**Succinate dehydrogenase [ubiquinone] iron-sulfur subunit 1, mitochondrial (SDH2-1), Arabidopsis thaliana**

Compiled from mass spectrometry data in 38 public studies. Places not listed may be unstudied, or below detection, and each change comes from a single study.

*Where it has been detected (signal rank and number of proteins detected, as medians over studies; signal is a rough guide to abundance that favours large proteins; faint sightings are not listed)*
• cultured cells; no. 720 of 5100 (2 studies, 470 to 970)
• leaf epidermis; no. 1000 of 3700 (1 study)
• cell suspension culture; no. 1300 of 4800 (1 study)
• leaf epidermis (Arabidopsis thaliana with Fusarium graminearum); no. 1100 of 3600 (1 study)
• leaf; no. 1200 of 3700 (3 studies, 540 to 1600)
• root; no. 1400 of 4800 (5 studies, 680 to 3000)
• mature pollen; no. 1300 of 3700 (1 study)
• whole plant; no. 1800 of 4600 (4 studies, 700 to 2500)
• seedling; no. 1900 of 4500 (12 studies, middle half 1300 to 2100)
• seed; no. 3200 of 7800 (1 study)
• shoot; no. 3400 of 6000 (3 studies, 1600 to 4000)

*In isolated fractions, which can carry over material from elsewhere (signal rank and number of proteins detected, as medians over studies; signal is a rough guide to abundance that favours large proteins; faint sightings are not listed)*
• pollen, mitochondria; no. 70 of 880 (1 study)
• root, plasma membrane; no. 360 of 4800 (1 study)
• cell suspension culture, soluble fraction; no. 560 of 6000 (1 study)
• chloroplasts; no. 860 of 3700 (1 study)
• leaf, membranes; no. 730 of 2600 (1 study)

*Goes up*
• seeds of Arabidopsis thaliana accession Col-0 | imbibed (48 h) vs freshly harvested seeds, polysomal fraction | 7× (n=3)
• 3-day-old Arabidopsis thaliana seedlings | bpg2 mutant with heterozygous uS10c deletion vs wild type | 1.6× (n=3)
• 6-day-old Arabidopsis thaliana Col-0 seedlings | lincomycin vs untreated, in Col-0 | 2.2× (n=3)

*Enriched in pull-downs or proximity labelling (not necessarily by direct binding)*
• pull-downs from leaves of four-week-old Arabidopsis thaliana plants 24 h after inoculation with Pseudomonas syringae pv. maculicola ES4326 | M1-linked tetraubiquitin pull-down vs monoubiquitin | quantified only in M1 chains (n=3)
• mRACE affinity purifications from seedlings of Arabidopsis thaliana | mRACE pull-down of MTF-labelled mitochondria vs wild-type negative control, seedlings | 2.4× (n=4)
• streptavidin pull-downs of biotinylated proteins from Arabidopsis thaliana seedlings | Turbo-FMT pull-down vs Turbo-YFP pull-down | 23× (n=2)